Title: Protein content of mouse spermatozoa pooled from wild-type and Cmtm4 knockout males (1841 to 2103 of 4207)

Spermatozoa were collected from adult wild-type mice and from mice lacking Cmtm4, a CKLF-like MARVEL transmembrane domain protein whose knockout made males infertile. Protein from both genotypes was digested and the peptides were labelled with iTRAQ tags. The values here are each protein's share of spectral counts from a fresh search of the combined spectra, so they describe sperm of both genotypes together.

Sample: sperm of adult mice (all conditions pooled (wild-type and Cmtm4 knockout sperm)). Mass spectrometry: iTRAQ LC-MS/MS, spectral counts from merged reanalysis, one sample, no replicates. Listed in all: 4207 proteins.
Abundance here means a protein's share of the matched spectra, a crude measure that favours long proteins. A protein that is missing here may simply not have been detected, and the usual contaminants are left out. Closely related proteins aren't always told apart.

gene	description	abundance (ppm)
Ndufa3	NADH dehydrogenase [ubiquinone] 1 alpha subcomplex subunit 3	100
Rpl35a	Large ribosomal subunit protein eL33	100
Srsf6	Serine/arginine-rich splicing factor 6	100
Tmem205	Transmembrane protein 205	100
Ceacam10	Cell adhesion molecule CEACAM10	100
Otub1	Ubiquitin thioesterase OTUB1	100
Clptm1l	Lipid scramblase CLPTM1L	100
Pam16	Mitochondrial import inner membrane translocase subunit TIM16	100
Ube2v1	Ubiquitin-conjugating enzyme E2 variant 1	100
Glrx3	Glutaredoxin-3	100
Tmem210	Transmembrane protein 210	100
Lcn12	Epididymal-specific lipocalin-12	100
Ube2z	Ubiquitin-conjugating enzyme E2 Z	100
Rps15	Small ribosomal subunit protein uS19	100
Src	Proto-oncogene tyrosine-protein kinase Src	100
Dync2h1	Cytoplasmic dynein 2 heavy chain 1	100
Epb42	Protein 4.2	100
Abcc1	Multidrug resistance-associated protein 1	100
Htt	Huntingtin	100
Foxred2	FAD-dependent oxidoreductase domain-containing protein 2	100
Cog1	Conserved oligomeric Golgi complex subunit 1	100
Osbp	Oxysterol-binding protein 1	100
Scfd1	Sec1 family domain-containing protein 1	100
Acbd3	Golgi resident protein GCP60	100
Pdilt	Protein disulfide-isomerase-like protein of the testis	100
Sptlc2	Serine palmitoyltransferase 2	100
Gusb	Beta-glucuronidase	100
Pafah1b3	Platelet-activating factor acetylhydrolase IB subunit alpha1	100
Ankfy1	Rabankyrin-5	100
Psme2	Proteasome activator complex subunit 2	100
Tfg	TFG protein	100
Akr1b10	aldose reductase	100
Diablo	Diablo IAP-binding mitochondrial protein	100
Galc	Galactocerebrosidase	100
Lyplal1	Lysophospholipase-like protein 1	100
Ndufb6	NADH dehydrogenase [ubiquinone] 1 beta subcomplex subunit 6	100
Ralgapa1	Ral GTPase-activating protein subunit alpha-1	100
Ubtd2	Ubiquitin domain-containing protein 2	100
Cnpy4	Protein canopy homolog 4	100
Nup58	Nucleoporin p58/p45	100
Glo1	Lactoylglutathione lyase	100
Slc25a22	Mitochondrial glutamate carrier 1	100
Ruvbl2	RuvB-like 2	100
Adam10	Disintegrin and metalloproteinase domain-containing protein 10	100
Lcmt1	Leucine carboxyl methyltransferase 1	100
Oxr1	Oxidation resistance protein 1	100
Dcxr	L-xylulose reductase	100
Hspa13	Heat shock 70 kDa protein 13	100
Fkbp8	Peptidyl-prolyl cis-trans isomerase FKBP8	100
Smarcc2	SWI/SNF complex subunit SMARCC2	100
Rbbp7	Histone-binding protein RBBP7	100
Cimap2	Ciliary microtubule-associated protein 2	96
Adgb	Androglobin	96
Ppl	Periplakin	96
Abce1	ATP-binding cassette sub-family E member 1	96
Rabep2	Rab GTPase-binding effector protein 2	96
Dguok	Deoxyguanosine kinase, mitochondrial	96
Hdhd3	Haloacid dehalogenase-like hydrolase domain-containing protein 3	96
Ormdl1	ORM1-like protein 1	96
Ngly1	Peptide-N(4)-(N-acetyl-beta-glucosaminyl)asparagine amidase	96
Csde1	Cold shock domain-containing protein E1	96
Ppp6r3	Serine/threonine-protein phosphatase 6 regulatory subunit 3	96
Gart	Trifunctional purine biosynthetic protein adenosine-3	96
Tjp2	Tight junction protein 2	96
Eddm3b	Epididymal protein 3B	96
Cfap90	Cilia- and flagella-associated protein 90	96
Tmod3	Tropomodulin-3	96
Rabac1	Prenylated Rab acceptor protein 1	96
Nhlrc3	NHL repeat-containing protein 3	96
Rgn	Regucalcin	96
Stim1	Stromal interaction molecule 1	96
Catsper2	Cation channel sperm-associated protein 2	96
Sar1a	Small COPII coat GTPase SAR1A	96
Gnai3	Guanine nucleotide-binding protein G(i) subunit alpha-3	96
Hnrnpd	Heterogeneous nuclear ribonucleoprotein D0	96
Ap2s1	AP-2 complex subunit sigma	96
Tbata	Protein TBATA	96
Spata33	Spermatogenesis-associated protein 33	96
Ptrh2	Peptidyl-tRNA hydrolase 2, mitochondrial	96
Atp6v1f	V-type proton ATPase subunit F	96
Nap1l4	Nucleosome assembly protein 1-like 4	96
Maip1	m-AAA protease-interacting protein 1, mitochondrial	96
Spata31d1c	Uncharacterized protein	96
Arvcf	Splicing regulator ARVCF	96
Gda	Guanine deaminase	96
Stx18	Syntaxin-18	96
Aamdc	Mth938 domain-containing protein	96
Arfrp1	ADP-ribosylation factor-related protein 1	96
Snrpd2	Small nuclear ribonucleoprotein Sm D2	96
Aaas	Aladin	96
Ubl4a	Ubiquitin-like protein 4A	96
Rab10	Ras-related protein Rab-10	96
Tpm4	Tropomyosin alpha-4 chain	96
Ppp4c	Serine/threonine-protein phosphatase 4 catalytic subunit	96
Abcf1	ATP-binding cassette sub-family F member 1	96
Gaa	Lysosomal alpha-glucosidase	96
Ero1a	ERO1-like protein alpha	96
Prpf19	Pre-mRNA-processing factor 19	96
Akr1e2	1,5-anhydro-D-fructose reductase	96
Sptlc1	Serine palmitoyltransferase 1	96
Cops2	COP9 signalosome complex subunit 2	96
Ppp2r5c	Serine/threonine-protein phosphatase 2A 56 kDa regulatory subunit gamma isoform	96
Nop58	Nucleolar protein 58	96
Pigt	GPI-anchor transamidase component PIGT	96
Nup35	Nucleoporin NUP35	96
Fuca2	Plasma alpha-L-fucosidase	96
Blvrb	Flavin reductase (NADPH)	96
Psmd9	26S proteasome non-ATPase regulatory subunit 9	96
Itgam	Integrin alpha-M	96
Gspt1	Eukaryotic peptide chain release factor GTP-binding subunit ERF3A	96
Stxbp3	Syntaxin-binding protein 3	96
Abca2	ATP-binding cassette sub-family A member 2	96
Ssrp1	FACT complex subunit SSRP1	96
Srp54	Signal recognition particle subunit SRP54	96
Acsl5	Long-chain-fatty-acid--CoA ligase 5	96
Ube4a	Ubiquitin conjugation factor E4 A	96
Nup188	Nucleoporin NUP188	96
Catip	Ciliogenesis-associated TTC17-interacting protein	96
Col6a5	Collagen alpha-5(VI) chain	96
Adpgk	ADP-dependent glucokinase	96
Mdh1b	Putative malate dehydrogenase 1B	91
Ptbp3	Polypyrimidine tract-binding protein 3	91
Defb2	Beta-defensin 2	91
Dnajb12	DnaJ homolog subfamily B member 12	91
Emc3	ER membrane protein complex subunit 3	91
Sf3a3	Splicing factor 3A subunit 3	91
Elp3	Elongator complex protein 3	91
QNG1	Queuosine 5'-phosphate N-glycosylase/hydrolase	91
Aldh3b2	Aldehyde dehydrogenase family 3 member B2	91
Higd1a	HIG1 domain family member 1A, mitochondrial	91
Lypla1	Acyl-protein thioesterase 1	91
Slc25a40	Mitochondrial glutathione transporter SLC25A40	91
Atp6v1b1	V-type proton ATPase subunit B, kidney isoform	91
Pla2g4a	Cytosolic phospholipase A2	91
Eps15	Epidermal growth factor receptor substrate 15	91
Stat3	Signal transducer and activator of transcription 3	91
Ehd1	EH domain-containing protein 1	91
Nup133	Nuclear pore complex protein Nup133	91
Tnpo1	Transportin-1	91
Prps1l1	ribose-phosphate diphosphokinase	91
Ptpmt1	Phosphatidylglycerophosphatase and protein-tyrosine phosphatase 1	91
Hnrnph2	Heterogeneous nuclear ribonucleoprotein H2	91
Tex54	Testis-expressed protein 54	91
Eif6	Eukaryotic translation initiation factor 6	91
Chp1	Calcineurin B homologous protein 1	91
Pcbd1	Pterin-4-alpha-carbinolamine dehydratase	91
Rnf213	E3 ubiquitin-protein ligase RNF213	91
Eif5	Eukaryotic translation initiation factor 5	91
Sri	Sorcin	91
Cul1	Cullin-1	91
Trim36	E3 ubiquitin-protein ligase Trim36	91
Galk1	Galactokinase	91
Itpr1	Inositol 1,4,5-trisphosphate-gated calcium channel ITPR1	91
Tsga10	Testis-specific gene 10 protein	91
Fut8	Alpha-(1,6)-fucosyltransferase	91
Glce	D-glucuronyl C5-epimerase	91
Sec14l2	SEC14-like protein 2	91
Rpl36	Large ribosomal subunit protein eL36	91
Snrpd3	Small nuclear ribonucleoprotein Sm D3	91
Ogfod3	2-oxoglutarate and iron-dependent oxygenase domain-containing protein 3	91
Plgrkt	Plasminogen receptor (KT)	91
Reep6	Receptor expression-enhancing protein 6	91
Sgta	Small glutamine-rich tetratricopeptide repeat-containing protein alpha	91
Susd2	Sushi domain-containing protein 2	91
Eif4h	Eukaryotic translation initiation factor 4H	91
Ctbs	Di-N-acetylchitobiase	91
Tmed5	Transmembrane emp24 domain-containing protein 5	91
Scfd2	Sec1 family domain-containing protein 2	91
Antxrl	Anthrax toxin receptor-like	91
Drg2	Developmentally-regulated GTP-binding protein 2	91
Rtn3	Reticulon-3	91
1700012A03Rik	RIKEN cDNA 1700012A03 gene	91
Pierce2	Piercer of microtubule wall 2 protein	91
Ly6g5c	Lymphocyte antigen 6 complex locus protein G5c	91
Tcte1	Dynein regulatory complex subunit 5	91
Snx3	Sorting nexin-3	91
Adss2	Adenylosuccinate synthetase isozyme 2	91
Hdhd2	Haloacid dehalogenase-like hydrolase domain-containing protein 2	91
Adck5	Uncharacterized aarF domain-containing protein kinase 5	91
Capn2	Calpain-2 catalytic subunit	86
Nckap1	Nck-associated protein 1	86
Dbt	Lipoamide acyltransferase component of branched-chain alpha-keto acid dehydrogenase complex, mitochondrial	86
Lgals3bp	Galectin-3-binding protein	86
Nt5e	5'-nucleotidase	86
Capn11	Calpain-11	86
Sec24b	SEC24 homolog B, COPII coat complex component	86
Os9	Protein OS-9	86
Syvn1	E3 ubiquitin-protein ligase synoviolin	86
Hnrnpr	Heterogeneous nuclear ribonucleoprotein Q	86
Usp15	Ubiquitin carboxyl-terminal hydrolase 15	86
Cul2	Cullin-2	86
Plcd1	1-phosphatidylinositol 4,5-bisphosphate phosphodiesterase delta-1	86
Vps51	Vacuolar protein sorting-associated protein 51 homolog	86
Tamm41	Phosphatidate cytidylyltransferase, mitochondrial	86
Gss	Glutathione synthetase	86
Glb1l3	Beta-galactosidase-1-like protein 3	86
Gcat	2-amino-3-ketobutyrate coenzyme A ligase, mitochondrial	86
Slc35f2	Solute carrier family 35 member F2	86
Dpm3	Dolichol-phosphate mannosyltransferase subunit 3	86
Abcb10	ATP-binding cassette sub-family B member 10, mitochondrial	86
Oxsr1	Serine/threonine-protein kinase OSR1	86
Ugt1a7	UDP-glucuronosyltransferase 1A7	86
Nudt16l2	U8 snoRNA-decapping enzyme	86
Selenot	Thioredoxin reductase-like selenoprotein T	86
Catsperz	Cation channel sperm-associated auxiliary subunit zeta	86
Emc4	ER membrane protein complex subunit 4	86
Uchl1	Ubiquitin carboxyl-terminal hydrolase isozyme L1	86
Cyb5r1	NADH-cytochrome b5 reductase 1	86
Pigk	GPI-anchor transamidase	86
Faf1	FAS-associated factor 1	86
Tfam	Transcription factor A, mitochondrial	86
Ssb	Lupus La protein homolog	86
Dock7	Dedicator of cytokinesis protein 7	86
Inmt	Indolethylamine N-methyltransferase	86
Dnajc7	DnaJ homolog subfamily C member 7	86
Fkbp9	Peptidyl-prolyl cis-trans isomerase FKBP9	86
Eif3m	Eukaryotic translation initiation factor 3 subunit M	86
Rbm47	RNA-binding protein 47	86
Pfn2	Profilin-2	86
Cops6	COP9 signalosome complex subunit 6	86
Ube2m	NEDD8-conjugating enzyme Ubc12	86
Ube2l3	Ubiquitin-conjugating enzyme E2 L3	86
Angel2	Protein angel homolog 2	86
Mtap	S-methyl-5'-thioadenosine phosphorylase	86
Sugt1	Protein SGT1 homolog	86
Lasp1	LIM and SH3 domain protein 1	86
Fam221b	Protein FAM221B	86
Atl2	Atlastin-2	86
Srd5a2	3-oxo-5-alpha-steroid 4-dehydrogenase 2	86
Lelp1	Late cornified envelope-like proline-rich protein 1	86
Morn5	MORN repeat-containing protein 5	86
Sh3bgrl	Adapter Sh3bgrl	86
Arl6ip5	PRA1 family protein 3	86
Wfdc10	WAP four-disulfide core domain 10	86
Ddi1	Protein DDI1 homolog 1	86
Matr3	Matrin-3	86
Dnajc19	Mitochondrial import inner membrane translocase subunit TIM14	86
Catsper4	Cation channel sperm-associated protein 4	86
Dpy19l4	Probable C-mannosyltransferase DPY19L4	86
Slc9b1	Sodium/hydrogen exchanger 9B1	86
Ccdc180	Coiled-coil domain containing 180	86
Abat	4-aminobutyrate aminotransferase, mitochondrial	86
Pbxip1	Pre-B-cell leukemia transcription factor-interacting protein 1	86
Dpysl3	Dihydropyrimidinase-related protein 3	86
Myadm	Myeloid-associated differentiation marker	86
Rps26	Small ribosomal subunit protein eS26	86
Pafah1b2	Platelet-activating factor acetylhydrolase IB subunit alpha2	86
Sh3glb2	Endophilin-B2	81
Ppif	Peptidyl-prolyl cis-trans isomerase F, mitochondrial	81
Htra1	Serine protease HTRA1	81
Ado	2-aminoethanethiol dioxygenase	81
Lnpk	Endoplasmic reticulum junction formation protein lunapark	81
Numa1	Nuclear mitotic apparatus protein 1	81
Ywhah	14-3-3 protein eta	81
Sdf4	45 kDa calcium-binding protein	81
Cbr3	Carbonyl reductase [NADPH] 3	81
Atp6v0a4	V-type proton ATPase 116 kDa subunit a 4	81
Carmil1	F-actin-uncapping protein LRRC16A	81
Erlin1	Erlin-1	81
Mrps27	Small ribosomal subunit protein mS27	81
Agps	Alkyldihydroxyacetonephosphate synthase, peroxisomal	81
St8sia6	Alpha-2,8-sialyltransferase 8F	81
Anp32b	Acidic leucine-rich nuclear phosphoprotein 32 family member B	81